LTV1 (Protein LTV1 homolog), Gallus gallus [A0A3Q2TZ45]

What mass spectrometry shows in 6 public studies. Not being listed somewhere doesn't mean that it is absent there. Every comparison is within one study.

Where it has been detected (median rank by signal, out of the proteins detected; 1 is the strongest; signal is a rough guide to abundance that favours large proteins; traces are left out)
DT40 cells [rank 1500 of 5100 (2 studies, 1300 to 1600)]
midbrain [rank 1700 of 5800 (1 study)]
bursa of Fabricius (Gallus gallus with Reticuloendotheliosis virus) [rank 2400 of 5600 (1 study)]
chondrogenic micromass culture [rank 3600 of 5900 (1 study)]

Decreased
day 15 vs day 1 of chondrogenic culture, in chondrogenic micromass cultures from chicken embryonic limb bud chondroprogenitor cells: quantified only in Day 1 (n=3)
day 6 vs day 1 of chondrogenic culture, in chondrogenic micromass cultures from chicken embryonic limb bud chondroprogenitor cells: quantified only in Day 1 (n=3)

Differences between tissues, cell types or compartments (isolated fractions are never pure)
migrasomes (trypsin) vs cell body, in Gallus gallus embryo cells: 1.7x lower (n=2)